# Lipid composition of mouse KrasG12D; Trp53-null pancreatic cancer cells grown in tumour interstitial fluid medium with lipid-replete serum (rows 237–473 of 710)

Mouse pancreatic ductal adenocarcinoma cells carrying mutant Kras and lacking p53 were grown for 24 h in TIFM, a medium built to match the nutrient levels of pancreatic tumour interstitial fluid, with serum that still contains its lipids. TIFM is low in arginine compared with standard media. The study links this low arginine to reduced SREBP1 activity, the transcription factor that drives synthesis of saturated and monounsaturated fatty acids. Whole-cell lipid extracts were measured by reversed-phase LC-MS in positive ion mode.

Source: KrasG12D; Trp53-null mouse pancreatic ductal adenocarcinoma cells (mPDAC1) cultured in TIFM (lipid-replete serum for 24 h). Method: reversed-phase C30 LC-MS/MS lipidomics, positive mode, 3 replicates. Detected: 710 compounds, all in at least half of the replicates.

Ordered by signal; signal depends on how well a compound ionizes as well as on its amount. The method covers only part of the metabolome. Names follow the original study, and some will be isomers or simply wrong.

- LPE 22:5
- SM 18:1;O2/16:0
- PC 33:4
- PE P-17:1/20:4
- LPC 29:0
- TG 16:1_17:1_18:1
- PC 33:0
- SM 38:2;O2
- Coenzyme Q10
- TG 18:1_20:0_22:6
- SM 18:1;O2/18:3
- PS 36:1
- PE 33:1
- PC 40:0
- HexCer 18:2;O2/24:0
- Hex2Cer 18:1;O2/16:0
- TG 14:0_16:0_24:0
- SM 39:1;O2
- LPC 29:1
- TG 18:1_20:0_22:4
- LPE 18:1
- PE P-18:0_22:4
- TG 13:1_16:0_24:2
- SM 18:1;O2/24:2
- PC 40:4
- LPC O-16:2
- PE P-18:1_16:1
- SM 18:2;O2/24:1
- CE 17:1
- TG 17:1_18:1_20:1
- TG 15:0_16:0_16:1
- PC O-38:4
- SM 40:0;O2
- TG 17:1_18:1_22:3
- Cer 18:1;O2/15:0
- HexCer 44:1;O2
- PI 18:0_20:4
- TG 22:5_40:2
- PC 35:4
- PC O-34:2
- TG 18:0_18:2_20:0
- PE 20:5_16:0
- Cer 18:1;O2/18:0
- TG 16:0_17:0_18:1
- PE P-20:3_20:4
- PC O-18:4/20:3
- PE O-40:5
- PC 42:7
- PC 42:10
- PC O-38:7
- TG 18:1_20:1_22:4
- TG 16:0_17:0_20:4
- TG 17:0_18:1_20:3
- PC 38:0
- PE 38:5
- SM 37:1;O2
- PE P-18:3/20:4
- TG 18:1_22:5_24:1
- SM 42:1;O2
- PC 37:6
- PE O-36:5
- PE P-20:0_20:4
- TG 18:0_18:1_19:0
- PC 17:0_18:1
- PC P-13:1_22:6
- TG 20:1_36:2
- TG 18:0_18:0_24:2
- PC O-12:1_22:6
- TG 18:1_18:4_20:4
- TG 18:1_18:1_26:3
- PC 42:4
- TG 15:0_20:1_22:1
- SM 36:0;O2
- PC O-39:10
- PC O-42:5
- PE 37:2
- LPC 30:1
- PC 39:2
- TG 16:0_16:0_17:0
- PC 44:8
- PE P-17:0_22:5
- PC O-35:4
- PC 39:5
- Cer 18:0;O2/24:1
- TG 16:1_20:0_24:0
- TG O-10:0_16:0_24:1
- PC P-15:2_22:6
- CE 20:2
- TG P-8:0_10:0_20:4
- TG 18:1_22:6_24:0
- PC P-37:9
- PE 38:1
- HexCer 18:2;O2/24:1
- PE 32:0
- SM 18:1;O2/18:0
- TG 22:6_37:3
- PE P-18:0_20:3
- PE O-18:1_20:3
- Cer 18:1;O2/16:0
- PC O-34:3
- TG O-4:0_14:0_20:3
- TG 14:0_15:0_18:0
- PC O-36:7
- HexCer 38:1;O2
- PE P-18:2/20:4
- LPC P-18:2
- TG 14:1_18:1_22:6
- PC 20:5_17:1
- TG 12:0_22:4_24:0
- PC 44:9
- TG 16:0_20:1_22:5
- PE 20:0_20:4
- PE 36:4
- TG 18:0_36:3
- TG 66:11
- TG 14:0_16:0_22:5
- SM 44:1;O2
- Cer 16:1;O2/24:1
- Cer 18:1;O2/17:0
- TG 18:1_22:5_24:0
- SM 41:4;O3
- PC O-34:0
- PE 34:0
- HexCer 18:2;O2/16:0
- PC O-37:7
- LPE 22:4
- PC 37:4
- TG 22:6_42:4
- SM 38:0;O2
- PE 39:6
- TG 16:0_18:1_25:1
- SM 40:1;O2
- LPE 19:1
- LPC P-16:1
- TG 16:0_16:0_24:0
- PC 18:1_17:2
- PC 44:11
- PE 19:0_20:4
- LPC P-18:1
- TG 17:0_18:1_18:1
- CE 22:3
- Cer 18:1;O2/23:1
- HexCer 18:1;O2/22:1
- PC 35:0
- PE 42:7
- TG 18:1_19:0_20:4
- PE O-40:6
- PE-Cer 18:2;O2/19:0
- PE O-38:4
- CE 24:4
- TG 22:6_40:1
- PC O-14:1_22:6
- SM 43:4;O2
- PC 37:3
- TG 18:0_20:4_20:5
- PC O-22:6/18:0
- TG 12:0_12:0_20:0
- HexCer 18:2;O2/22:0
- PC 17:0
- PE 38:4
- TG 18:2_20:2_24:0
- Cholesterol
- PE 38:7
- PC P-18:4_18:1
- PC 44:2
- TG O-18:0_16:1_18:1
- TG 18:0_20:0_20:4
- PE 20:4_16:1
- PE P-17:1_18:1
- TG 18:0_22:4_22:6
- TG 12:0_18:0_19:0
- TG 12:0_16:0_21:1
- TG 16:2_22:5_26:4
- TG 16:0_34:2
- PC 38:6
- PE 42:8
- PC O-40:5
- SM 43:2;O2
- SM 18:1;O2/22:0
- TG 18:1_19:0_20:3
- TG 18:2_22:6_24:1
- TG O-32:0_22:6
- LPC 22:6
- CE 18:0
- PE P-18:1_22:3
- DG 18:0_22:5
- PC P-18:4/16:0
- LPC 18:0
- SM 41:3;O2
- PC O-38:1
- PE P-16:1/22:6
- PE 37:1
- TG 16:0_22:6_24:1
- PC O-34:5
- SM 44:2;O2
- PC O-41:11
- DG 16:0_20:4
- TG P-6:0_16:3_18:0
- LPC 18:2
- PE 40:4
- TG O-16:0_16:0_16:1
- PE P-16:1/22:5
- TG 13:0_16:0_22:3
- SM 36:3;O2
- TG O-18:0_14:0_22:5
- PC 34:0
- PC O-42:6
- PC 30:2
- LPC 19:1
- PE O-14:1_18:2
- TG 15:0_18:1_20:4
- PC 14:0_15:1
- SM 34:4;O2
- TG 14:1_16:0_16:1
- PC 15:1_22:6
- TG 22:4_42:1
- TG O-29:4_7:0_16:1
- PC O-37:6
- PC O-42:4
- PE 40:3
- PC 39:9
- PC 16:3_16:0
- TG 16:0_20:3_24:0
- DG 18:0_20:5
- TG O-14:0_18:1_20:0
- PE P-17:0_18:1
- TG 16:0_18:0_19:1
- TG 17:1_18:1_24:1
- SM 40:2;O2
- TG O-12:0_22:1_22:6
- PC 44:1
- HexCer 20:1;O2/24:1
- LPC 17:0
- TG 16:0_18:0_23:1
- TG 18:1_18:1_20:5
- TG P-6:0_12:0_18:1
- DG 18:1_18:1